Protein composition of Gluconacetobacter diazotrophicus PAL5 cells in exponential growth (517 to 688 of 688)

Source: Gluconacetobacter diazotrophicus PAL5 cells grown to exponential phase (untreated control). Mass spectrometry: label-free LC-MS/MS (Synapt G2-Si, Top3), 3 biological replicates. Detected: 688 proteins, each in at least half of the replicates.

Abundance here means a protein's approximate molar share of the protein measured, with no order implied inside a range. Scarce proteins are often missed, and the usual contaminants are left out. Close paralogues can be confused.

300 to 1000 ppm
Symbol,Accession,Protein
cysE,A9HMC8,Putative serine acetyltransferase
dacA,A9HI96,Putative penicillin-binding protein 5
def2,A9HS47,Peptide deformylase
dgoA,A9HL34,3.3.7
dxr,A9HKV5,1-deoxy-D-xylulose 5-phosphate reductoisomerase
fliF,A9HHC2,Flagellar M-ring protein
fmt,A9HKQ4,Methionyl-tRNA formyltransferase
ftsH,A9HB14,ATP-dependent zinc metalloprotease FtsH
ftsY,A9HM31,Signal recognition particle receptor FtsY
GDI0067,A9GZW3,Putative histidine triad (HIT) protein
GDI0160,A9H247,Conseved protein
GDI0289,A9H329,Cof-like hydrolase
GDI0949,A9HC33,DUF192 domain-containing protein
GDI0995,A9HCF1,Putative fumarylacetoacetate (FAA) hydrolase protein
GDI1240,A9HE46,Putative Acetyl-CoA acetyltransferase (Acetoacetyl-CoA thiolase)
GDI1483,A9HFY2,YceI family protein
GDI1597,A9HGR9,"Putative extracellular solute-binding protein, PotD/PotF family"
GDI1665,A9HH92,Putative two component response regulator
GDI1683,A9HHE4,STAS domain-containing protein
GDI1820,A9HIF7,Uncharacterized protein
GDI2005,A9HJT7,Putative N-carbamoyl-L-amino acid amidohydrolase
GDI2085,A9HKD9,Metal-dependent carboxypeptidase
GDI2206,A9HLC6,CRISPR-associated protein Cas5 family
GDI2629,A9HPC7,Periplasmic binding protein domain-containing protein
GDI2651,A9HPI6,Peroxidase
GDI2841,A9HQR7,Putative aldo-keto reductase
GDI2958,A9HRF9,Uncharacterized protein
GDI3052,A9HRX3,Conserved protein
GDI3269,A9H159,Dehydrogenase
GDI3281,A9H192,Aldehyde dehydrogenase protein
GDI3337,A9H1P1,Uncharacterized protein
GDI3417,A9H3U2,Putative transporter protein
GDI3518,A9H4N6,Uncharacterized protein
GDI3618,A9H6W8,AB hydrolase-1 domain-containing protein
GDI3645,A9H732,Deferrochelatase/peroxidase
guaA,A9H085,GMP synthase [glutamine-hydrolyzing]
hisA,A9GZX2,1-(5-phosphoribosyl)-5-[(5-phosphoribosylamino)methylideneamino] imidazole-4-carboxamide isomerase
hisD,A9HFM4,Histidinol dehydrogenase
hisF,A9GZW9,Imidazole glycerol phosphate synthase subunit HisF
hisS,A9HJ49,Histidine--tRNA ligase
hslU,A9H199,ATP-dependent protease ATPase subunit HslU
kdsA,A9HJ79,2-dehydro-3-deoxyphosphooctonate aldolase
klb,A9HMR4,Putative 2-amino-3-ketobutyrate coenzyme A ligase
lipB,A9HJ12,Octanoyltransferase
MerR,A9HS23,"Putative transcriptional regulatory protein, MerR family"
metF,A9HNY2,Methylenetetrahydrofolate reductase
moeB,A9HEI1,Molybdopterin biosynthesis protein moeB
mtnB,A9H8G1,Methylthioribulose-1-phosphate dehydratase
nnrD,A9HRW0,Bifunctional NAD(P)H-hydrate repair enzyme
nusA,A9HF12,Transcription termination/antitermination protein NusA
otsA,A9HBU6,"Alpha,alpha-trehalose-phosphate synthase (UDP-forming)"
plcA,A9HNB0,Putative phospholipase C
plsX,A9HS30,Phosphate acyltransferase
pqiB,A9H983,Mammalian cell entry related domain protein
prs,A9HBZ3,Ribose-phosphate pyrophosphokinase
pstB,A9H9W2,Phosphate import ATP-binding protein PstB
pta,A9HL01,Putative phosphate acetyltransferase
purB,A9HJE7,Adenylosuccinate lyase
purE,A9HHQ7,N5-carboxyaminoimidazole ribonucleotide mutase
purL,A9HJG3,Phosphoribosylformylglycinamidine synthase subunit PurL
purN,A9HJV2,Phosphoribosylglycinamide formyltransferase
queF,A9H9B4,NADPH-dependent 7-cyano-7-deazaguanine reductase
rbsA,A9HPC3,Ribose import ATP-binding protein RbsA
ribF,A9H8G8,Riboflavin biosynthesis protein
rmlA,A9HH12,Glucose-1-phosphate thymidylyltransferase
rpsF,A9H1N0,Small ribosomal subunit protein bS6
ssb,A9HM62,Single-stranded DNA-binding protein
sufE,A9H196,Putative cysteine desulfuration protein sufE
typA,A9H9C1,GTP-binding protein TypA/BipA
ubiH,A9HMD1,2-octaprenyl-6-methoxyphenol hydroxylase

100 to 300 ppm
Symbol,Accession,Description
argH,A9HRH6,Argininosuccinate lyase
argS,A9HLH8,Arginine--tRNA ligase
aspS,A9HLJ4,Aspartate--tRNA(Asp/Asn) ligase
bioD,A9HJ62,ATP-dependent dethiobiotin synthetase BioD
budA,A9HPB2,Acetoin reductase
carB,A9H1P7,Carbamoyl-phosphate synthase large chain
cheA,A9HHF0,Putative chemotaxis protein cheA
cheD,A9HHG6,Probable chemoreceptor glutamine deamidase CheD
ctrB,A9HMV0,Putative capsule polysaccharide export inner-membrane protein ctrB
cysC,A9H0W3,Adenylyl-sulfate kinase
fdxA,A9HJZ0,Ferredoxin
fucI,A9HPK3,L-fucose isomerase
gatB,A9HRI7,Aspartyl/glutamyl-tRNA(Asn/Gln) amidotransferase subunit B
gcvP,A9HM48,Glycine dehydrogenase (decarboxylating)
GDI0146,A9H221,Putative polyketide synthase
GDI0348,A9H559,Isochorismatase hydrolase
GDI0457,A9H614,Oxidoreductase (Aldo/keto reductase) protein
GDI0497,A9H6C0,Putative peptidase
GDI0503,A9H6D3,Putative outer membrane protein
GDI0522,A9H7Y7,Alpha/beta hydrolase fold
GDI0527,A9H801,Aminotransferase
GDI0555,A9H878,Putative oxidoreductase
GDI0607,A9H8M1,Aminotransferase
GDI0720,A9HAA2,Putative membrane protein
GDI0816,A9HB30,aldehyde dehydrogenase
GDI0854,A9HBC6,Gluconate 2-dehydrogenase (Acceptor)
GDI0897,A9HBP4,Putative prolyl-tRNA synthetases
GDI0948,A9HC31,Beta-lactamase-like protein
GDI1231,A9HE22,Alcohol dehydrogenase zinc-binding domain protein
GDI1277,A9HEE1,Conserved protein
GDI1372,A9HF38,2-nitropropane dioxygenase
GDI1397,A9HFC1,ROS/MUCR transcriptional regulator protein
GDI1414,A9HFG1,Putative ATPase
GDI1619,A9HGX9,Nucleoside phosphorylase domain-containing protein
GDI1621,A9HGY5,Putative amine oxidase
GDI1642,A9HH31,Chaperone clpB
GDI1703,A9HHK6,Flagellar protein FliL
GDI1795,A9HI90,Lytic murein transglycosylase
GDI1910,A9HJ45,Putative 2-nitropropane dioxygenase
GDI1958,A9HJF8,Rap1a immunity protein domain-containing protein
GDI2144,A9HKU8,Outer membrane protein
GDI2213,A9HLE5,Conserved protein
GDI2257,A9HLQ7,Putative phosphoserine aminotransferase
GDI2454,A9HN59,Putative endoribonuclease protein
GDI2701,A9HPX2,Putative serine-pyruvate aminotransferase
GDI3059,A9HRY9,FeS assembly protein SufB
GDI3077,A9HS32,Conserved protein
GDI3105,A9HSA0,Luciferase-like monooxygenase
GDI3125,A9HSE7,Aminotransferase
GDI3203,A9H0M3,Putative steroid protein related
GDI3261,A9H137,Conserved protein
GDI3341,A9H381,Putative threonine dehydratase catabolic
GDI3416,A9H3U0,Outer membrane efflux protein
GDI3434,A9H3Z0,Conserved protein
GDI3437,A9H3Z8,YCII-related domain-containing protein
GDI3490,A9H4G2,ABC transporter ATP-binding protein
GDI3509,A9H4L3,Invasion associated locus B family protein
glmU,A9HI46,Bifunctional protein GlmU
glyrs,A9HM86,Glycine--tRNA ligase beta subunit
gpsA,A9HKA6,Glycerol-3-phosphate dehydrogenase
grpE,A9HEA5,Protein GrpE
hrcA,A9HF56,Heat-inducible transcription repressor HrcA
hslO,A9HFT1,33 kDa chaperonin
ispG,A9HJ48,4-hydroxy-3-methylbut-2-en-1-yl diphosphate synthase (flavodoxin)
leuD,A9HS54,3-isopropylmalate dehydratase small subunit
lolD,A9HRR2,Lipoprotein-releasing system ATP-binding protein LolD
lysS,A9HK29,Lysine--tRNA ligase
maf,A9HFL9,Maf-like protein GDI1438
map,A9H4B0,Methionine aminopeptidase
metG,A9HIA3,Methionine--tRNA ligase
mltA,A9HK87,MltA domain protein
mod1,A9HH05,Malate dehydrogenase (Oxaloacetate-decarboxylating) (NADP(+))
mqo,A9HKZ6,Probable malate:quinone oxidoreductase
mtnD,A9H8G4,Acireductone dioxygenase
mucR,A9H0C0,Putative transcriptional regulator protein
murD,A9H0I3,UDP-N-acetylmuramoylalanine--D-glutamate ligase
murE,A9H0H5,"UDP-N-acetylmuramoyl-L-alanyl-D-glutamate--2,6-diaminopimelate ligase"
murG,A9H0J0,UDP-N-acetylglucosamine--N-acetylmuramyl-(pentapeptide) pyrophosphoryl-undecaprenol N-acetylglucosamine transferase
nouF,A9HRT4,NADH-quinone oxidoreductase subunit F
ntrX,A9HLS3,Nitrogen assimilation regulatory protein ntrX
ompH,A9H4M9,Putative outer membrane protein
phoU,A9HS74,Phosphate-specific transport system accessory protein PhoU
podA,A9HEP2,"Pyruvate, phosphate dikinase"
proA,A9HC10,Gamma-glutamyl phosphate reductase
purF,A9H4K2,Amidophosphoribosyltransferase
rfbD,A9H3H6,dTDP-4-dehydrorhamnose reductase
rffG,A9H3I5,"dTDP-glucose 4,6-dehydratase"
ribAB,A9HDF8,Multifunctional fusion protein
ribD,A9HDG2,Riboflavin biosynthesis protein RibD
ribE,A9HDG0,Riboflavin synthase alpha chain
serA,A9HIU7,D-3-phosphoglycerate dehydrogenase
surA,A9H1L4,Chaperone SurA
thiC,A9H8N9,Phosphomethylpyrimidine synthase
TonB,A9HH16,Putative tTnB-dependent receptor
upp,A9H391,Uracil phosphoribosyltransferase
xylB,A9HPF3,Xylulose kinase
ychF,A9HC06,Ribosome-binding ATPase YchF

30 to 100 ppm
Symbol,Accession,Description
GDI1401,A9HFD0,Putative transcriptional Regulator
GDI1729,A9HHR8,Heat shock protein Hsp20
idnD,A9HDU6,L-idonate 5-dehydrogenase
leuS,A9HMQ5,Leucine--tRNA ligase
nadB,A9H8C2,Putative L-aspartate oxidase